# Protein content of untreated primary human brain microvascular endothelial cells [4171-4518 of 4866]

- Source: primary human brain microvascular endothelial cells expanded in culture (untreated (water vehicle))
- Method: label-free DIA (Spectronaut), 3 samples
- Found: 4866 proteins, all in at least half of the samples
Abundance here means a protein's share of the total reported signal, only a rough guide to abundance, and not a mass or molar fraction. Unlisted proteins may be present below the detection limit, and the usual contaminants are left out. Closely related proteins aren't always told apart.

gene	protein id	protein	share (ppm)
MAPK9	P45984	Mitogen-activated protein kinase 9	5.1
DNMT3A	Q9Y6K1	DNA (cytosine-5)-methyltransferase 3A	5.1
CHURC1	Q8WUH1	Protein Churchill	5.1
AAR2	Q9Y312	Protein AAR2 homolog	5.1
ARIH2	O95376	E3 ubiquitin-protein ligase ARIH2	5.1
KIRREL	_SVTQADAGTYTC[+57]R_.2		5.1
DLG1	Q12959	Disks large homolog 1	5
MEPCE	Q7L2J0	7SK snRNA methylphosphate capping enzyme	5
KMT2D	O14686	Histone-lysine N-methyltransferase 2D	5
MCUR1	Q96AQ8	Mitochondrial calcium uniporter regulator 1	5
NRF1	Q16656	Nuclear respiratory factor 1	5
STX18	Q9P2W9	Syntaxin-18	5
LRCH1	Q9Y2L9	Leucine-rich repeat and calponin homology domain-containing protein 1	5
CAPN7	Q9Y6W3	Calpain-7	5
XPO6	Q96QU8	Exportin-6	5
C1GALT1	Q9NS00	Glycoprotein-N-acetylgalactosamine 3-beta-galactosyltransferase 1	5
ARHGEF28	Q8N1W1	Rho guanine nucleotide exchange factor 28	5
DDX55	Q8NHQ9	ATP-dependent RNA helicase DDX55	5
GLE1	Q53GS7	mRNA export factor GLE1	5
DPH5	Q9H2P9	Diphthine methyl ester synthase	4.9
BCKDHB	P21953	2-oxoisovalerate dehydrogenase subunit beta, mitochondrial	4.9
TSPAN9	O75954	Tetraspanin-9	4.9
ATM	Q13315	Serine-protein kinase ATM	4.9
DNAJB2	P25686	DnaJ homolog subfamily B member 2	4.9
TRIM56	Q9BRZ2	E3 ubiquitin-protein ligase TRIM56	4.9
KAT7	O95251	Histone acetyltransferase KAT7	4.9
RNF25	Q96BH1	E3 ubiquitin-protein ligase RNF25	4.9
BAD	Q92934	Bcl2-associated agonist of cell death	4.9
AKAP17A	Q02040	A-kinase anchor protein 17A	4.9
FAM208A	_ITSLLAYR_.2		4.9
ADNP	Q9H2P0	Activity-dependent neuroprotector homeobox protein	4.9
SMYD5	Q6GMV2	Protein-lysine N-trimethyltransferase SMYD5	4.8
HEATR5B	Q9P2D3	HEAT repeat-containing protein 5B	4.8
NMRAL1	Q9HBL8	NmrA-like family domain-containing protein 1	4.8
RNF31	Q96EP0	E3 ubiquitin-protein ligase RNF31	4.8
MORF4L1	Q9UBU8	Mortality factor 4-like protein 1	4.8
HEATR5A	Q86XA9	HEAT repeat-containing protein 5A	4.8
ZGPAT	Q8N5A5	Zinc finger CCCH-type with G patch domain-containing protein	4.8
AVL9	Q8NBF6	Late secretory pathway protein AVL9 homolog	4.8
ANAPC5	Q9UJX4	Anaphase-promoting complex subunit 5	4.8
FER	P16591	Tyrosine-protein kinase Fer	4.8
NOVA2	Q9UNW9	RNA-binding protein Nova-2	4.7
KBTBD2	Q8IY47	Kelch repeat and BTB domain-containing protein 2	4.7
SBNO1	A3KN83	Protein strawberry notch homolog 1	4.7
ERGIC2	Q96RQ1	Endoplasmic reticulum-Golgi intermediate compartment protein 2	4.7
VTI1A	Q96AJ9	Vesicle transport through interaction with t-SNAREs homolog 1A	4.7
GLIPR1	P48060	Glioma pathogenesis-related protein 1	4.7
BCAM	P50895	Basal cell adhesion molecule	4.7
CCDC9	Q9Y3X0	Coiled-coil domain-containing protein 9	4.7
GATC	O43716	Glutamyl-tRNA(Gln) amidotransferase subunit C, mitochondrial	4.7
FNBP1	Q96RU3	Formin-binding protein 1	4.7
SMN1	Q16637	Survival motor neuron protein	4.7
HSD17B7	P56937	3-keto-steroid reductase/17-beta-hydroxysteroid dehydrogenase 7	4.7
AGFG2	O95081	Arf-GAP domain and FG repeat-containing protein 2	4.7
UBL7	Q96S82	Ubiquitin-like protein 7	4.7
SRSF4	Q08170	Serine/arginine-rich splicing factor 4	4.6
KSR1	Q8IVT5	Kinase suppressor of Ras 1	4.6
VPS41	P49754	Vacuolar protein sorting-associated protein 41 homolog	4.6
C15orf52	_SPPTQVAISSDSAR_.2		4.6
RPS19BP1	Q86WX3	Active regulator of SIRT1	4.6
FNBP4	Q8N3X1	Formin-binding protein 4	4.6
SDSL	Q96GA7	Serine dehydratase-like	4.6
CCDC88A	Q3V6T2	Girdin	4.6
BAG4	O95429	BAG family molecular chaperone regulator 4	4.6
PHACTR4	Q8IZ21	Phosphatase and actin regulator 4	4.6
ARID1B	Q8NFD5	AT-rich interactive domain-containing protein 1B	4.6
DYM	Q7RTS9	Dymeclin	4.6
ZWILCH	Q9H900	Protein zwilch homolog	4.6
ASAH1	Q13510	Acid ceramidase	4.6
IRAK4	Q9NWZ3	Interleukin-1 receptor-associated kinase 4	4.6
FZD6	O60353	Frizzled-6	4.5
B2M	P61769	Beta-2-microglobulin	4.5
NT5DC1	Q5TFE4	5'-nucleotidase domain-containing protein 1	4.5
NOL8	Q76FK4	Nucleolar protein 8	4.5
POLA1	P09884	DNA polymerase alpha catalytic subunit	4.5
FAM126A	_ALDDIIYR_.2		4.5
CEP55	Q53EZ4	Centrosomal protein of 55 kDa	4.5
FUK	_AWDLWDPETLPAEYC[+57]LPSAR_.2		4.5
RIOK2	Q9BVS4	Serine/threonine-protein kinase RIO2	4.5
TBCEL	Q5QJ74	Tubulin-specific chaperone cofactor E-like protein	4.5
GCA	P28676	Grancalcin	4.5
TACC2	O95359	Transforming acidic coiled-coil-containing protein 2	4.5
MAPKAPK2	P49137	MAP kinase-activated protein kinase 2	4.5
MECP2	P51608	Methyl-CpG-binding protein 2	4.5
AKAP8	O43823	A-kinase anchor protein 8	4.5
ELP6	Q0PNE2	Elongator complex protein 6	4.5
PAM	P19021	Peptidyl-glycine alpha-amidating monooxygenase	4.5
DHX8	Q14562	ATP-dependent RNA helicase DHX8	4.4
CHPF2	Q9P2E5	Chondroitin sulfate glucuronyltransferase	4.4
PARG	Q86W56	Poly(ADP-ribose) glycohydrolase	4.4
MCFD2	Q8NI22	Multiple coagulation factor deficiency protein 2	4.4
RBBP5	Q15291	Retinoblastoma-binding protein 5	4.4
DTX3L	Q8TDB6	E3 ubiquitin-protein ligase DTX3L	4.4
NXT1	Q9UKK6	NTF2-related export protein 1	4.4
CMIP	Q8IY22	C-Maf-inducing protein	4.4
CHUK	O15111	Inhibitor of nuclear factor kappa-B kinase subunit alpha	4.4
PRNP	_PIIHFGSDYEDR_.3		4.4
IRS1	P35568	Insulin receptor substrate 1	4.4
BRI3BP	Q8WY22	BRI3-binding protein	4.4
PRPF38B	Q5VTL8	Pre-mRNA-splicing factor 38B	4.3
TMEM59	Q9BXS4	Transmembrane protein 59	4.3
ATRN	O75882	Attractin	4.3
LPGAT1	Q92604	Acyl-CoA:lysophosphatidylglycerol acyltransferase 1	4.3
CLP1	Q92989	Polyribonucleotide 5'-hydroxyl-kinase Clp1	4.3
POMP	Q9Y244	Proteasome maturation protein	4.3
ACY1	Q03154	Aminoacylase-1	4.3
TMBIM6	P55061	Bax inhibitor 1	4.3
OTULIN	Q96BN8	Ubiquitin thioesterase otulin	4.3
POLR2J	P52435	DNA-directed RNA polymerase II subunit RPB11-a	4.3
PTPMT1	Q8WUK0	Phosphatidylglycerophosphatase and protein-tyrosine phosphatase 1	4.3
ALKBH5	Q6P6C2	RNA demethylase ALKBH5	4.3
COA3	Q9Y2R0	Cytochrome c oxidase assembly factor 3 homolog, mitochondrial	4.3
CAMK2G	Q13555	Calcium/calmodulin-dependent protein kinase type II subunit gamma	4.3
PSMG4	Q5JS54	Proteasome assembly chaperone 4	4.3
GLA	P06280	Alpha-galactosidase A	4.3
KRI1	Q8N9T8	Protein KRI1 homolog	4.3
MARF1	Q9Y4F3	Meiosis regulator and mRNA stability factor 1	4.3
GOLIM4	O00461	Golgi integral membrane protein 4	4.2
CHD1L	Q86WJ1	Chromodomain-helicase-DNA-binding protein 1-like	4.2
MAN2B2	Q9Y2E5	Epididymis-specific alpha-mannosidase	4.2
PPAN	Q9NQ55	Suppressor of SWI4 1 homolog	4.2
FLYWCH2	Q96CP2	FLYWCH family member 2	4.2
FAM213B	_HAVTGEAVELR_.2		4.2
PDE4DIP	Q5VU43	Myomegalin	4.2
ZSWIM8	A7E2V4	Zinc finger SWIM domain-containing protein 8	4.2
ABL2	P42684	Tyrosine-protein kinase ABL2	4.2
EMSY	Q7Z589	BRCA2-interacting transcriptional repressor EMSY	4.2
MAP2K6	P52564	Dual specificity mitogen-activated protein kinase kinase 6	4.2
GPAT4	Q86UL3	Glycerol-3-phosphate acyltransferase 4	4.2
NEDD1	Q8NHV4	Protein NEDD1	4.2
ORC2	Q13416	Origin recognition complex subunit 2	4.2
E2F4	Q16254	Transcription factor E2F4	4.2
HSBP1	O75506	Heat shock factor-binding protein 1	4.2
KCTD21	Q4G0X4	BTB/POZ domain-containing protein KCTD21	4.2
SPG7	Q9UQ90	Mitochondrial inner membrane m-AAA protease component paraplegin	4.2
APOOL	Q6UXV4	MICOS complex subunit MIC27	4.2
BRIX1	Q8TDN6	Ribosome biogenesis protein BRX1 homolog	4.1
PRKCA	P17252	Protein kinase C alpha type	4.1
PRMT9	Q6P2P2	Protein arginine N-methyltransferase 9	4.1
EMC10	Q5UCC4	ER membrane protein complex subunit 10	4.1
PIGG	Q5H8A4	GPI ethanolamine phosphate transferase 2, catalytic subunit	4.1
TIMP2	P16035	Metalloproteinase inhibitor 2	4.1
COL5A2	P05997	Collagen alpha-2(V) chain	4.1
THAP11	Q96EK4	THAP domain-containing protein 11	4.1
TSPYL5	Q86VY4	Testis-specific Y-encoded-like protein 5	4.1
ATPAF1	Q5TC12	ATP synthase mitochondrial F1 complex assembly factor 1	4
FIBP	O43427	Acidic fibroblast growth factor intracellular-binding protein	4
TAF6	P49848	Transcription initiation factor TFIID subunit 6	4
SMC6	Q96SB8	Structural maintenance of chromosomes protein 6	4
HERC1	Q15751	Probable E3 ubiquitin-protein ligase HERC1	4
CRELD2	Q6UXH1	Protein disulfide isomerase CRELD2	4
GGPS1	O95749	Geranylgeranyl pyrophosphate synthase	4
GDAP2	Q9NXN4	Ganglioside-induced differentiation-associated protein 2	4
ZFAND2B	Q8WV99	AN1-type zinc finger protein 2B	4
SCD5	Q86SK9	Stearoyl-CoA desaturase 5	4
TFIP11	Q9UBB9	Tuftelin-interacting protein 11	4
NOC3L	Q8WTT2	Nucleolar complex protein 3 homolog	4
PDCD2L	Q9BRP1	Programmed cell death protein 2-like	3.9
SCRN2	Q96FV2	Secernin-2	3.9
COMMD6	Q7Z4G1	COMM domain-containing protein 6	3.9
IRF2BPL	Q9H1B7	Probable E3 ubiquitin-protein ligase IRF2BPL	3.9
POLR2M	_QPQPAQNVLAAPR_.2		3.9
MGME1	Q9BQP7	Mitochondrial genome maintenance exonuclease 1	3.9
CARD19	Q96LW7	Caspase recruitment domain-containing protein 19	3.9
DIAPH3	Q9NSV4	Protein diaphanous homolog 3	3.9
FYTTD1	Q96QD9	UAP56-interacting factor	3.9
CASP8	Q14790	Caspase-8	3.9
SCAF8	Q9UPN6	SR-related and CTD-associated factor 8	3.9
FGFR1OP	_SGLSSLAGAPSLK_.2		3.9
RRP7A	Q9Y3A4	Ribosomal RNA-processing protein 7 homolog A	3.9
CD82	P27701	CD82 antigen	3.9
DPH2	Q9BQC3	2-(3-amino-3-carboxypropyl)histidine synthase subunit 2	3.9
NEPRO	Q6NW34	Nucleolus and neural progenitor protein	3.8
PTP4A2	Q12974	Protein tyrosine phosphatase type IVA 2	3.8
SLC7A1	P30825	High affinity cationic amino acid transporter 1	3.8
PPIP5K1	Q6PFW1	Inositol hexakisphosphate and diphosphoinositol-pentakisphosphate kinase 1	3.8
NME6	O75414	Nucleoside diphosphate kinase 6	3.8
POLR3B	Q9NW08	DNA-directed RNA polymerase III subunit RPC2	3.8
RIN1	Q13671	Ras and Rab interactor 1	3.8
MAP1LC3B2/MAP1LC3B	A6NCE7	Microtubule-associated protein 1 light chain 3 beta 2	3.8
TFB2M	Q9H5Q4	Dimethyladenosine transferase 2, mitochondrial	3.8
ZDHHC17	Q8IUH5	Palmitoyltransferase ZDHHC17	3.8
OGFOD3	Q6PK18	2-oxoglutarate and iron-dependent oxygenase domain-containing protein 3	3.8
CHEK1	O14757	Serine/threonine-protein kinase Chk1	3.8
SLC38A10	Q9HBR0	Solute carrier family 38 member 10	3.8
EED	O75530	Polycomb protein EED	3.8
GPATCH11	Q8N954	G patch domain-containing protein 11	3.8
RINT1	Q6NUQ1	RAD50-interacting protein 1	3.8
USP36	Q9P275	Ubiquitin carboxyl-terminal hydrolase 36	3.8
RNF113A	O15541	E3 ubiquitin-protein ligase RNF113A	3.8
WARS2	Q9UGM6	Tryptophan--tRNA ligase, mitochondrial	3.8
CASC4	_LIPGSNLDSEPR_.2		3.8
SPOCK1	Q08629	Testican-1	3.7
GOLPH3	Q9H4A6	Golgi phosphoprotein 3	3.7
TOR2A	_LLDAVVPFLPLQR_.2		3.7
PANK2	Q9BZ23	Pantothenate kinase 2, mitochondrial	3.7
RSF1	Q96T23	Remodeling and spacing factor 1	3.7
SHCBP1	Q8NEM2	SHC SH2 domain-binding protein 1	3.7
TEP1	Q99973	Telomerase protein component 1	3.7
NDST1	P52848	Bifunctional heparan sulfate N-deacetylase/N-sulfotransferase 1	3.7
CDC42EP2	O14613	Cdc42 effector protein 2	3.7
KIF2C	Q99661	Kinesin-like protein KIF2C	3.7
ELMSAN1	_AVSTGDC[+57]GQVLR_.2		3.7
TACC3	Q9Y6A5	Transforming acidic coiled-coil-containing protein 3	3.7
SLC33A1	O00400	Acetyl-coenzyme A transporter 1	3.7
GALNT6	Q8NCL4	Polypeptide N-acetylgalactosaminyltransferase 6	3.7
CHKB	Q9Y259	Choline/ethanolamine kinase	3.7
SLTM	Q9NWH9	SAFB-like transcription modulator	3.7
DUS3L	Q96G46	tRNA-dihydrouridine(47) synthase [NAD(P)(+)]-like	3.7
LOX	P28300	Protein-lysine 6-oxidase	3.6
COL8A1	P27658	Collagen alpha-1(VIII) chain	3.6
DCHS1	Q96JQ0	Protocadherin-16	3.6
RBCK1	Q9BYM8	RanBP-type and C3HC4-type zinc finger-containing protein 1	3.6
PDXP	Q96GD0	Chronophin	3.6
HECA	Q9UBI9	Headcase protein homolog	3.6
LPIN1	Q14693	Phosphatidate phosphatase LPIN1	3.6
USP11	P51784	Ubiquitin carboxyl-terminal hydrolase 11	3.6
MAPK8	P45983	Mitogen-activated protein kinase 8	3.6
CHAF1B	Q13112	Chromatin assembly factor 1 subunit B	3.6
SLC7A11	Q9UPY5	Cystine/glutamate transporter	3.6
NVL	O15381	Nuclear valosin-containing protein-like	3.6
MRC2	Q9UBG0	C-type mannose receptor 2	3.6
MME	P08473	Neprilysin	3.5
CNOT7	Q9UIV1	CCR4-NOT transcription complex subunit 7	3.5
UBE2Q1	Q7Z7E8	Ubiquitin-conjugating enzyme E2 Q1	3.5
SDHAF2	Q9NX18	Succinate dehydrogenase assembly factor 2, mitochondrial	3.5
TOR3A	Q9H497	Torsin-3A	3.5
AKAP8L	Q9ULX6	A-kinase anchor protein 8-like	3.5
TMEM120A	Q9BXJ8	Transmembrane protein 120A	3.5
DPH1	Q9BZG8	2-(3-amino-3-carboxypropyl)histidine synthase subunit 1	3.5
DKK3	Q9UBP4	Dickkopf-related protein 3	3.5
IRF2BP1	Q8IU81	Interferon regulatory factor 2-binding protein 1	3.5
ALG3	Q92685	Dol-P-Man:Man(5)GlcNAc(2)-PP-Dol alpha-1,3-mannosyltransferase	3.5
PLXNA2	O75051	Plexin-A2	3.5
RFLNB	Q8N5W9	Refilin-B	3.5
PSTPIP2	Q9H939	Proline-serine-threonine phosphatase-interacting protein 2	3.5
INTS2	Q9H0H0	Integrator complex subunit 2	3.5
ARHGAP21	Q5T5U3	Rho GTPase-activating protein 21	3.5
MGAT5	Q09328	Alpha-1,6-mannosylglycoprotein 6-beta-N-acetylglucosaminyltransferase A	3.4
PATL1	Q86TB9	Protein PAT1 homolog 1	3.4
FKBP7	Q9Y680	Peptidyl-prolyl cis-trans isomerase FKBP7	3.4
STK25	O00506	Serine/threonine-protein kinase 25	3.4
MRPL34	Q9BQ48	Large ribosomal subunit protein bL34m	3.4
TRMT1L	Q7Z2T5	tRNA (guanine(27)-N(2))-dimethyltransferase	3.4
TNS2	Q63HR2	Tensin-2	3.4
SFXN4	Q6P4A7	Sideroflexin-4	3.4
MTRR	Q9UBK8	Methionine synthase reductase	3.4
C18orf8	_GPDDRNPISFR_.3		3.4
HDDC3	Q8N4P3	Guanosine-3',5'-bis(diphosphate) 3'-pyrophosphohydrolase MESH1	3.4
KDR	P35968	Vascular endothelial growth factor receptor 2	3.4
TOP3B	O95985	DNA topoisomerase 3-beta-1	3.4
RPUSD2	Q8IZ73	Pseudouridylate synthase RPUSD2	3.4
SNF8	Q96H20	Vacuolar-sorting protein SNF8	3.4
HGSNAT	Q68CP4	Heparan-alpha-glucosaminide N-acetyltransferase	3.4
TSR2	Q969E8	Pre-rRNA-processing protein TSR2 homolog	3.4
DYNC2H1	Q8NCM8	Cytoplasmic dynein 2 heavy chain 1	3.4
TBPL1	P62380	TATA box-binding protein-like 1	3.4
TPRKB	Q9Y3C4	EKC/KEOPS complex subunit TPRKB	3.3
NT5C	Q8TCD5	5'(3')-deoxyribonucleotidase, cytosolic type	3.3
NDUFAF4	Q9P032	NADH dehydrogenase [ubiquinone] 1 alpha subcomplex assembly factor 4	3.3
DCAF5	Q96JK2	DDB1- and CUL4-associated factor 5	3.3
C8orf82	Q6P1X6	UPF0598 protein C8orf82	3.3
TBC1D10B	Q4KMP7	TBC1 domain family member 10B	3.3
DYNLT3	P51808	Dynein light chain Tctex-type 3	3.3
TTL	Q8NG68	Tubulin--tyrosine ligase	3.3
DCAF1	Q9Y4B6	DDB1- and CUL4-associated factor 1	3.3
TMEM63A	O94886	Mechanosensitive cation channel TMEM63A	3.3
EGFR	P00533	Epidermal growth factor receptor	3.3
MT-ND4	P03905	NADH-ubiquinone oxidoreductase chain 4	3.3
CAMK1D	Q8IU85	Calcium/calmodulin-dependent protein kinase type 1D	3.3
FUT11	Q495W5	GDP-fucose protein O-fucosyltransferase 4	3.3
RBM19	Q9Y4C8	Probable RNA-binding protein 19	3.3
TRIM33	Q9UPN9	E3 ubiquitin-protein ligase TRIM33	3.2
MCM3AP	O60318	Germinal-center associated nuclear protein	3.2
CDS2	O95674	Phosphatidate cytidylyltransferase 2	3.2
PSMB10	P40306	Proteasome subunit beta type-10	3.2
DNAJC1	Q96KC8	DnaJ homolog subfamily C member 1	3.2
WIPF2	Q8TF74	WAS/WASL-interacting protein family member 2	3.2
MYO10	Q9HD67	Unconventional myosin-X	3.2
NCKIPSD	Q9NZQ3	NCK-interacting protein with SH3 domain	3.2
TMPPE	Q6ZT21	Transmembrane protein with metallophosphoesterase domain	3.2
UVRAG	Q9P2Y5	UV radiation resistance-associated gene protein	3.2
SNX7	Q9UNH6	Sorting nexin-7	3.2
MMAA	Q8IVH4	Methylmalonic aciduria type A protein, mitochondrial	3.2
FARP1	Q9Y4F1	FERM, ARHGEF and pleckstrin domain-containing protein 1	3.2
KIF3B	O15066	Kinesin-like protein KIF3B	3.2
CDC34	P49427	Ubiquitin-conjugating enzyme E2 R1	3.2
DDHD2	O94830	Triacylglycerol hydrolase DDHD2	3.2
PRKAG2	Q9UGJ0	5'-AMP-activated protein kinase subunit gamma-2	3.2
GTPBP3	Q969Y2	5-taurinomethyluridine-[tRNA] synthase subunit GTPB3, mitochondrial	3.2
UROS	_LSHPEDYGGLIFTSPR_.3		3.2
HPSE	Q9Y251	Heparanase	3.1
GNPTG	Q9UJJ9	N-acetylglucosamine-1-phosphotransferase subunit gamma	3.1
ITM2B	Q9Y287	Integral membrane protein 2B	3.1
GID8	Q9NWU2	Glucose-induced degradation protein 8 homolog	3.1
MICAL3	Q7RTP6	[F-actin]-monooxygenase MICAL3	3.1
ATRX	P46100	Transcriptional regulator ATRX	3.1
SLC35E1	Q96K37	Solute carrier family 35 member E1	3.1
FANCA	O15360	Fanconi anemia group A protein	3.1
TRIM24	O15164	Transcription intermediary factor 1-alpha	3.1
KANK1	Q14678	KN motif and ankyrin repeat domain-containing protein 1	3.1
PLD1	Q13393	Phospholipase D1	3.1
GTF2H4	Q92759	General transcription factor IIH subunit 4	3.1
NAA40	Q86UY6	N-alpha-acetyltransferase 40	3.1
CDK6	Q00534	Cyclin-dependent kinase 6	3.1
GFM2	Q969S9	Ribosome-releasing factor 2, mitochondrial	3.1
TSR3	Q9UJK0	18S rRNA aminocarboxypropyltransferase	3.1
SPATA20	Q8TB22	Spermatogenesis-associated protein 20	3
CCNB1	P14635	G2/mitotic-specific cyclin-B1	3
ZBTB8OS	Q8IWT0	Protein archease	3
PLPP6	Q8IY26	Polyisoprenoid diphosphate/phosphate phosphohydrolase PLPP6	3
MYCBP2	O75592	E3 ubiquitin-protein ligase MYCBP2	3
NOTCH2	Q04721	Neurogenic locus notch homolog protein 2	3
FYN	P06241	Tyrosine-protein kinase Fyn	3
ARAF	P10398	Serine/threonine-protein kinase A-Raf	3
MIOS	Q9NXC5	GATOR2 complex protein MIOS	3
DPYD	Q12882	Dihydropyrimidine dehydrogenase [NADP(+)]	3
ORC3	Q9UBD5	Origin recognition complex subunit 3	3
RPP40	O75818	Ribonuclease P protein subunit p40	3
POLD3	Q15054	DNA polymerase delta subunit 3	3
PARS2	Q7L3T8	Probable proline--tRNA ligase, mitochondrial	3
METTL16	Q86W50	RNA N(6)-adenosine-methyltransferase METTL16	3
CCDC127	Q96BQ5	Coiled-coil domain-containing protein 127	2.9
ZFP91	Q96JP5	E3 ubiquitin-protein ligase ZFP91	2.9
MAEA	Q7L5Y9	E3 ubiquitin-protein transferase MAEA	2.9
SLC39A14	Q15043	Metal cation symporter ZIP14	2.9
FGF2	P09038	Fibroblast growth factor 2	2.9
MTFR1L	Q9H019	Mitochondrial fission regulator 1-like	2.9
POP7	O75817	Ribonuclease P protein subunit p20	2.9
HPS3	Q969F9	BLOC-2 complex member HPS3	2.9
TCEAL3	Q969E4	Transcription elongation factor A protein-like 3	2.9
HAUS6	Q7Z4H7	HAUS augmin-like complex subunit 6	2.9
PISD	Q9UG56	Phosphatidylserine decarboxylase proenzyme, mitochondrial	2.9
CYB5R2	Q6BCY4	NADH-cytochrome b5 reductase 2	2.9
RGS10	O43665	Regulator of G-protein signaling 10	2.9
MTMR14	Q8NCE2	Phosphatidylinositol-3,5-bisphosphate 3-phosphatase MTMR14	2.9
SPOUT1	Q5T280	28S rRNA (uridine-N(3))-methyltransferase	2.9
STARD7	Q9NQZ5	StAR-related lipid transfer protein 7, mitochondrial	2.9
PAPD4	_EIQLLFPQSR_.2		2.9
TPD52	P55327	Tumor protein D52	2.9
ARHGEF17	Q96PE2	Rho guanine nucleotide exchange factor 17	2.9
LLGL1	Q15334	Lethal(2) giant larvae protein homolog 1	2.9
MINK1	Q8N4C8	Misshapen-like kinase 1	2.8
MRPL10	Q7Z7H8	Large ribosomal subunit protein uL10m	2.8
SH2B3	Q9UQQ2	SH2B adapter protein 3	2.8
OS9	Q13438	Protein OS-9	2.8
MED20	Q9H944	Mediator of RNA polymerase II transcription subunit 20	2.8
GFER	P55789	FAD-linked sulfhydryl oxidase ALR	2.8